Title: SNX8 – Sorting nexin-8, Bos taurus

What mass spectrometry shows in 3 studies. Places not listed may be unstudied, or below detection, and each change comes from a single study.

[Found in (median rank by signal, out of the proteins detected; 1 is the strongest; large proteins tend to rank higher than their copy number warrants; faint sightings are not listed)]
- kidney — rank 510 of 5200 (1 study)
- blastocyst — rank 960 of 2000 (1 study)

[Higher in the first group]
- conventional differentiation medium vs undifferentiated myoblasts in myoblast medium, in primary bovine myoblast lines derived from skeletal muscle and expanded in culture: 1.6× (n=2)